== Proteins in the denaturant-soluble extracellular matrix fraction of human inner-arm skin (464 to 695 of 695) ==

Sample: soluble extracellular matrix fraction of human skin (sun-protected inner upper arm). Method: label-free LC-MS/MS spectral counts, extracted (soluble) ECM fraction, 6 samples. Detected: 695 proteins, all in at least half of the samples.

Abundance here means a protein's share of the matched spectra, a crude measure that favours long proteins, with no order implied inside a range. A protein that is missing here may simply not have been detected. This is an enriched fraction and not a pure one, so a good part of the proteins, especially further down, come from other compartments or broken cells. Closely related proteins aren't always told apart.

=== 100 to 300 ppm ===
ABCA7 (Phospholipid-transporting ATPase ABCA7): known location: cell membrane and Golgi; ACSL1 (Long-chain-fatty-acid--CoA ligase 1): known location: mitochondrion and peroxisome; AQP1 (Aquaporin-1): known location: cell membrane; ARL6IP5 (PRA1 family protein 3): known location: endoplasmic reticulum and cell membrane; ATP5PD (ATP synthase peripheral stalk subunit d, mitochondrial): known location: mitochondrion; B2M (Beta-2-microglobulin): known location: secreted and cell surface; C1QB (Complement C1q subcomponent subunit B): known location: secreted and cell surface; C4B (Complement C4-B): known location: secreted and synapse; CCAR2 (Cell cycle and apoptosis regulator protein 2): known location: nucleus and cytoplasm; CD163 (Scavenger receptor cysteine-rich type 1 protein M130): known location: secreted and cell membrane; CDIPT (CDP-diacylglycerol--inositol 3-phosphatidyltransferase): known location: endoplasmic reticulum and cell membrane; CHCHD3 (MICOS complex subunit MIC19): known location: mitochondrion and cytoplasm; CISD1 (CDGSH iron-sulfur domain-containing protein 1): known location: mitochondrion; CLTB (Clathrin light chain B): known location: cytoplasmic vesicle membrane and membrane.
CPNE3 (Copine-3): known location: nucleus and cytoplasm; CPSF6 (Cleavage and polyadenylation specificity factor subunit 6): known location: nucleus and nucleoplasm; CYB5B (Cytochrome b5 type B): known location: mitochondrion; CYC1 (Cytochrome c1, heme protein, mitochondrial): known location: mitochondrion; DAD1 (Dolichyl-diphosphooligosaccharide--protein glycosyltransferase subunit DAD1): known location: endoplasmic reticulum; DCTN1 (Dynactin subunit 1): known location: cytoplasm and cytoskeleton; DEGS1 (Sphingolipid delta(4)-desaturase DES1): known location: mitochondrion and endoplasmic reticulum; DHX9 (ATP-dependent RNA helicase A): known location: nucleus and nucleoplasm; DLST (Dihydrolipoyllysine-residue succinyltransferase component of 2-oxoglutarate dehydrogenase complex, mitochondrial): known location: mitochondrion and nucleus; DSC2 (Desmocollin-2): known location: cell membrane and cell junction; EEF1G (Elongation factor 1-gamma); ERH (Enhancer of rudimentary homolog): known location: nucleus; G3BP1 (Ras GTPase-activating protein-binding protein 1): known location: cytoplasm and cytosol; GGH (Gamma-glutamyl hydrolase): known location: secreted and extracellular space.
GNAI2 (Guanine nucleotide-binding protein G(i) subunit alpha-2): known location: cytoplasm and cytoskeleton; GNB1 (Guanine nucleotide-binding protein G(I)/G(S)/G(T) subunit beta-1); H2BC5 (Histone H2B type 1-D): known location: nucleus and chromosome; HACD3 (Very-long-chain (3R)-3-hydroxyacyl-CoA dehydratase 3): known location: endoplasmic reticulum; HNRNPA1 (Heterogeneous nuclear ribonucleoprotein A1): known location: nucleus and cytoplasm; HNRNPUL1 (Heterogeneous nuclear ribonucleoprotein U-like protein 1): known location: nucleus; HSP90B1 (Endoplasmin): known location: endoplasmic reticulum and sarcoplasmic reticulum lumen; KNG1 (Kininogen-1): known location: secreted and extracellular space; KRT18 (Keratin, type I cytoskeletal 18): known location: nucleus and cytoplasm; KRT71 (Keratin, type II cytoskeletal 71): known location: cytoplasm and cytoskeleton; KRTDAP (Keratinocyte differentiation-associated protein): known location: secreted; KTN1 (Kinectin): known location: endoplasmic reticulum; LPP (Lipoma-preferred partner): known location: nucleus and cytoplasm; MACF1 (Microtubule-actin cross-linking factor 1, isoforms 1/2/3/4/5): known location: cytoplasm and cytoskeleton.
MBOAT7 (Membrane-bound acylglycerophosphatidylinositol O-acyltransferase MBOAT7): known location: endoplasmic reticulum; MGST2 (Microsomal glutathione S-transferase 2): known location: endoplasmic reticulum and microsome membrane; MIF (Macrophage migration inhibitory factor): known location: secreted and cytoplasm; MT-CYB (Cytochrome b): known location: mitochondrion; MT-ND4 (NADH-ubiquinone oxidoreductase chain 4): known location: mitochondrion; NCL (Nucleolin): known location: nucleus and nucleolus; NDUFA2 (NADH dehydrogenase [ubiquinone] 1 alpha subcomplex subunit 2): known location: mitochondrion; NDUFA5 (NADH dehydrogenase [ubiquinone] 1 alpha subcomplex subunit 5): known location: mitochondrion; NDUFA6 (NADH dehydrogenase [ubiquinone] 1 alpha subcomplex subunit 6): known location: mitochondrion; NDUFB9 (NADH dehydrogenase [ubiquinone] 1 beta subcomplex subunit 9): known location: mitochondrion; NDUFS5 (NADH dehydrogenase [ubiquinone] iron-sulfur protein 5): known location: mitochondrion; NDUFS8 (NADH dehydrogenase [ubiquinone] iron-sulfur protein 8, mitochondrial): known location: mitochondrion; P4HB (Protein disulfide-isomerase): known location: endoplasmic reticulum and melanosome; PABPC1 (Polyadenylate-binding protein 1): known location: cytoplasm and stress granule.
PCBP1 (Poly(rC)-binding protein 1): known location: nucleus and cytoplasm; PGRMC2 (Membrane-associated progesterone receptor component 2): known location: membrane and nucleus; PSAP (Prosaposin): known location: lysosome and secreted; PSMA6 (Proteasome subunit alpha type-6): known location: cytoplasm and nucleus; PTBP1 (Polypyrimidine tract-binding protein 1): known location: nucleus; PTGES3 (Prostaglandin E synthase 3): known location: cytoplasm; RAB1A (Ras-related protein Rab-1A): known location: Golgi and endoplasmic reticulum; RNH1 (Ribonuclease inhibitor): known location: cytoplasm and nucleus; RPL10A (Large ribosomal subunit protein uL1): known location: cytoplasm; RPL32 (Large ribosomal subunit protein eL32): known location: cytoplasm; RPL34 (Large ribosomal subunit protein eL34): known location: cytoplasm and cytosol; RPS24 (Small ribosomal subunit protein eS24): known location: cytoplasm and nucleus; RPS26 (Small ribosomal subunit protein eS26): known location: cytoplasm and cytosol; RPS29 (Small ribosomal subunit protein uS14): known location: cytoplasm and cytosol.
RPS4X (Small ribosomal subunit protein eS4, X isoform): known location: cytoplasm and nucleus; RTN3 (Reticulon-3): known location: endoplasmic reticulum and Golgi; S100A11 (Protein S100-A11): known location: cytoplasm and nucleus; SAFB (Scaffold attachment factor B1): known location: nucleus; SAMHD1 (Deoxynucleoside triphosphate triphosphohydrolase SAMHD1): known location: nucleus and chromosome; SAMM50 (Sorting and assembly machinery component 50 homolog): known location: mitochondrion and cytoplasm; SCAMP2 (Secretory carrier-associated membrane protein 2): known location: Golgi and recycling endosome membrane; SDHB (Succinate dehydrogenase [ubiquinone] iron-sulfur subunit, mitochondrial): known location: mitochondrion; SEC13 (Protein SEC13 homolog): known location: cytoplasmic vesicle and copii-coated vesicle membrane; SEPTIN2 (Septin-2): known location: cytoplasm and cytoskeleton; SF3B1 (Splicing factor 3B subunit 1): known location: nucleus; SLPI (Antileukoproteinase): known location: secreted; SNRPD2 (Small nuclear ribonucleoprotein Sm D2): known location: cytoplasm and cytosol; SOD3 (Extracellular superoxide dismutase [Cu-Zn]): known location: secreted and extracellular space.
SRSF6 (Serine/arginine-rich splicing factor 6): known location: nucleus; SYNE3 (Nesprin-3): known location: nucleus and rough endoplasmic reticulum; SYPL1 (Synaptophysin-like protein 1): known location: cytoplasmic vesicle membrane and melanosome; TMED9 (Transmembrane emp24 domain-containing protein 9): known location: endoplasmic reticulum and Golgi; TMEM167A (Protein kish-A): known location: Golgi; TOLLIP (Toll-interacting protein): known location: cytoplasm and endosome; TRA2B (Transformer-2 protein homolog beta): known location: nucleus; TUBB4A (Tubulin beta-4A chain): known location: cytoplasm and cytoskeleton; TXN (Thioredoxin): known location: nucleus and cytoplasm; U2AF1 (Splicing factor U2AF 35 kDa subunit): known location: nucleus; VAMP3 (Vesicle-associated membrane protein 3): known location: early endosome membrane and recycling endosome membrane.

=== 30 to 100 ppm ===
A2ML1 (Alpha-2-macroglobulin-like protein 1): known location: secreted; ABCD3 (ATP-binding cassette sub-family D member 3): known location: peroxisome; ACER1 (Alkaline ceramidase 1): known location: endoplasmic reticulum; ACP3 (Prostatic acid phosphatase): known location: secreted and cell membrane; AFG3L2 (Mitochondrial inner membrane m-AAA protease component AFG3L2): known location: mitochondrion; ALDH3A1 (Aldehyde dehydrogenase, dimeric NADP-preferring): known location: cytoplasm; ANXA6 (Annexin A6): known location: cytoplasm and melanosome; AOX1 (Aldehyde oxidase): known location: cytoplasm; AP2A2 (AP-2 complex subunit alpha-2): known location: cell membrane and membrane; AP2M1 (AP-2 complex subunit mu): known location: cell membrane and membrane; ASAH1 (Acid ceramidase): known location: lysosome and secreted; ATL3 (Atlastin-3): known location: endoplasmic reticulum; ATP5F1C (ATP synthase F(1) complex subunit gamma, mitochondrial): known location: mitochondrion; BANF1 (Barrier-to-autointegration factor): known location: nucleus and chromosome; C1QC (Complement C1q subcomponent subunit C): known location: secreted and cell surface; CALM1 (Calmodulin-1): known location: cytoplasm and cytoskeleton; CAP1 (Adenylyl cyclase-associated protein 1): known location: cell membrane; CAPRIN1 (Caprin-1): known location: cytoplasm and cytoplasmic ribonucleoprotein granule; CAST (Calpastatin); CBX3 (Chromobox protein homolog 3): known location: nucleus; CCT6A (T-complex protein 1 subunit zeta): known location: cytoplasm; CD207 (C-type lectin domain family 4 member K): known location: membrane; CD47 (Leukocyte surface antigen CD47): known location: cell membrane; CLEC3B (Tetranectin): known location: secreted; COL16A1 (Collagen alpha-1(XVI) chain): known location: secreted and extracellular space.
COMT (Catechol O-methyltransferase): known location: cytoplasm and cell membrane; CP (Ceruloplasmin): known location: secreted; CRYAB (Alpha-crystallin B chain): known location: cytoplasm and nucleus; CSNK1A1 (Casein kinase I isoform alpha): known location: cytoplasm and cytoskeleton; CXCL14 (C-X-C motif chemokine 14): known location: secreted; DAZAP1 (DAZ-associated protein 1): known location: cytoplasm and nucleus; DCD (Dermcidin): known location: secreted and membrane; DDRGK1 (DDRGK domain-containing protein 1): known location: endoplasmic reticulum; DIAPH1 (Protein diaphanous homolog 1): known location: cell membrane and cell projection; DLAT (Dihydrolipoyllysine-residue acetyltransferase component of pyruvate dehydrogenase complex, mitochondrial): known location: mitochondrion; DNAJB6 (DnaJ homolog subfamily B member 6): known location: cytoplasm and perinuclear region; DUSP14 (Dual specificity protein phosphatase 14); DYNLL2 (Dynein light chain 2, cytoplasmic): known location: cytoplasm and cytoskeleton; EGFR (Epidermal growth factor receptor): known location: cell membrane and endoplasmic reticulum; EIF3B (Eukaryotic translation initiation factor 3 subunit B): known location: cytoplasm and stress granule; EIF4A1 (Eukaryotic initiation factor 4A-I): known location: cytoplasm and perinuclear region; EIF4G1 (Eukaryotic translation initiation factor 4 gamma 1): known location: cytoplasm and nucleus; EPHX1 (Epoxide hydrolase 1): known location: microsome membrane and endoplasmic reticulum; ERMP1 (Endoplasmic reticulum metallopeptidase 1): known location: endoplasmic reticulum; FAM180B (Protein FAM180B): known location: secreted; FHL1 (Four and a half LIM domains protein 1): known location: cytoplasm and nucleus; FLOT1 (Flotillin-1): known location: cell membrane and endosome; FUBP1 (Far upstream element-binding protein 1): known location: nucleus; GOLGA2 (Golgin subfamily A member 2): known location: Golgi and endoplasmic reticulum; GRB2 (Growth factor receptor-bound protein 2): known location: nucleus and cytoplasm.
GSTP1 (Glutathione S-transferase P): known location: cytoplasm and mitochondrion; HLA-C (HLA class I histocompatibility antigen, C alpha chain): known location: cell membrane and endoplasmic reticulum; HNRNPH2 (Heterogeneous nuclear ribonucleoprotein H2): known location: nucleus and nucleoplasm; IER3IP1 (Immediate early response 3-interacting protein 1): known location: endoplasmic reticulum; IGKV3-7 (Probable non-functional immunoglobulin kappa variable 3-7): known location: secreted and cell membrane; IGKV3D-20 (Immunoglobulin kappa variable 3D-20): known location: secreted and cell membrane; ILF2 (Interleukin enhancer-binding factor 2): known location: nucleus and nucleolus; ITIH4 (Inter-alpha-trypsin inhibitor heavy chain H4): known location: secreted; ITPR1 (Inositol 1,4,5-trisphosphate-gated calcium channel ITPR1): known location: endoplasmic reticulum and cytoplasmic vesicle; KANK2 (KN motif and ankyrin repeat domain-containing protein 2): known location: cytoplasm and mitochondrion; KIF5B (Kinesin-1 heavy chain): known location: cytoplasm and cytoskeleton; KLK5 (Kallikrein-5): known location: secreted; KRT13 (Keratin, type I cytoskeletal 13); LANCL1 (Glutathione S-transferase LANCL1): known location: cytoplasm and cell membrane; LIMS2 (LIM and senescent cell antigen-like-containing domain protein 2): known location: nucleus and cell junction; LNPEP (Leucyl-cystinyl aminopeptidase): known location: cell membrane and secreted; LTBP4 (Latent-transforming growth factor beta-binding protein 4): known location: secreted and extracellular space; MAP1B (Microtubule-associated protein 1B): known location: cytoplasm and cytoskeleton; MATN4 (Matrilin-4): known location: secreted; MMRN2 (Multimerin-2): known location: secreted and extracellular space; MOV10 (Helicase MOV-10): known location: cytoplasm and p-body; MRC1 (Macrophage mannose receptor 1): known location: endosome membrane and cell membrane; MT-ND5 (NADH-ubiquinone oxidoreductase chain 5): known location: mitochondrion; MYO1D (Unconventional myosin-Id): known location: cytoplasm and perikaryon; NDUFA13 (NADH dehydrogenase [ubiquinone] 1 alpha subcomplex subunit 13): known location: mitochondrion and nucleus.
NDUFAB1 (Acyl carrier protein, mitochondrial): known location: mitochondrion; NDUFB8 (NADH dehydrogenase [ubiquinone] 1 beta subcomplex subunit 8, mitochondrial): known location: mitochondrion; NNT (NAD(P) transhydrogenase, mitochondrial): known location: mitochondrion; OBSCN (Obscurin): known location: cytoplasm and myofibril; PAPLN (Papilin): known location: secreted; PDCD6 (Programmed cell death protein 6): known location: endoplasmic reticulum and cytoplasmic vesicle; PFKL (ATP-dependent 6-phosphofructokinase, liver type): known location: cytoplasm; PGRMC1 (Membrane-associated progesterone receptor component 1): known location: microsome membrane and smooth endoplasmic reticulum membrane; PLAC9 (Placenta-specific protein 9): known location: secreted; PLIN3 (Perilipin-3): known location: lipid droplet and endosome membrane; PPP1CA (Serine/threonine-protein phosphatase PP1-alpha catalytic subunit): known location: cytoplasm and nucleus; PRDX6 (Peroxiredoxin-6): known location: cytoplasm and lysosome; PRPF8 (Pre-mRNA-processing-splicing factor 8): known location: nucleus; PRPH (Peripherin): known location: cytoplasm and cytoskeleton; PSMA1 (Proteasome subunit alpha type-1): known location: cytoplasm and nucleus; PSMA3 (Proteasome subunit alpha type-3): known location: cytoplasm and nucleus; PSMA4 (Proteasome subunit alpha type-4): known location: cytoplasm and nucleus; PSMC3 (26S proteasome regulatory subunit 6A): known location: cytoplasm and nucleus; PYGB (Glycogen phosphorylase, brain form); QPCT (Glutaminyl-peptide cyclotransferase): known location: secreted; RAB10 (Ras-related protein Rab-10): known location: cytoplasmic vesicle membrane and Golgi; RAB14 (Ras-related protein Rab-14): known location: recycling endosome and early endosome membrane; RAE1 (mRNA export factor RAE1): known location: cytoplasm and nucleus; REEP5 (Receptor expression-enhancing protein 5): known location: endoplasmic reticulum and sarcoplasmic reticulum membrane; RNASE7 (Ribonuclease 7): known location: secreted.
RPS20 (Small ribosomal subunit protein uS10): known location: cytoplasm; RPS28 (Small ribosomal subunit protein eS28): known location: cytoplasm and cytosol; RPSA (Small ribosomal subunit protein uS2): known location: cell membrane and cytoplasm; RUVBL1 (RuvB-like 1): known location: nucleus and nucleoplasm; SCARB2 (Lysosome membrane protein 2): known location: lysosome; SCRIB (Protein scribble homolog): known location: cell membrane and cell junction; SEC22B (Vesicle-trafficking protein SEC22b): known location: endoplasmic reticulum and Golgi; SEC31A (Protein transport protein Sec31A): known location: cytoplasm and cytoplasmic vesicle; SFXN3 (Sideroflexin-3): known location: mitochondrion; SLC25A13 (Electrogenic aspartate/glutamate antiporter SLC25A13, mitochondrial): known location: mitochondrion; SLC29A1 (Equilibrative nucleoside transporter 1): known location: basolateral cell membrane and apical cell membrane; SLC44A1 (Choline transporter-like protein 1): known location: cell membrane and mitochondrion; SMC1A (Structural maintenance of chromosomes protein 1A): known location: nucleus and chromosome; SNRPD1 (Small nuclear ribonucleoprotein Sm D1): known location: cytoplasm and cytosol; SNTB2 (Beta-2-syntrophin): known location: membrane and cytoplasmic vesicle; SPCS2 (Signal peptidase complex subunit 2): known location: endoplasmic reticulum; SPCS3 (Signal peptidase complex subunit 3): known location: endoplasmic reticulum; SRSF1 (Serine/arginine-rich splicing factor 1): known location: cytoplasm and nucleus; SRSF7 (Serine/arginine-rich splicing factor 7): known location: nucleus and cytoplasm; SSR1 (Translocon-associated protein subunit alpha): known location: endoplasmic reticulum; STIM1 (Stromal interaction molecule 1): known location: cell membrane and endoplasmic reticulum; SUSD2 (Sushi domain-containing protein 2): known location: cell membrane; TARDBP (TAR DNA-binding protein 43): known location: nucleus and cytoplasm; TGM5 (Protein-glutamine gamma-glutamyltransferase 5): known location: cytoplasm; THBS1 (Thrombospondin-1): known location: secreted and cell surface.
TM7SF2 (Delta(14)-sterol reductase TM7SF2): known location: microsome membrane and endoplasmic reticulum; TM9SF3 (Transmembrane 9 superfamily member 3): known location: membrane; TMED2 (Transmembrane emp24 domain-containing protein 2): known location: cytoplasmic vesicle membrane and cytoplasmic vesicle; TMEM109 (Voltage-gated monoatomic cation channel TMEM109): known location: nucleus and endoplasmic reticulum; TPM4 (Tropomyosin alpha-4 chain): known location: cytoplasm and cytoskeleton; UPF1 (Regulator of nonsense transcripts 1): known location: cytoplasm and p-body; UQCR10 (Cytochrome b-c1 complex subunit 9): known location: mitochondrion; VAPA (Vesicle-associated membrane protein-associated protein A): known location: endoplasmic reticulum and cell membrane; VPS35 (Vacuolar protein sorting-associated protein 35): known location: cytoplasm and membrane; YWHAQ (14-3-3 protein theta): known location: cytoplasm; ZMPSTE24 (CAAX prenyl protease 1 homolog): known location: endoplasmic reticulum and nucleus; ZNF185 (Zinc finger protein 185): known location: cytoplasm and cytoskeleton.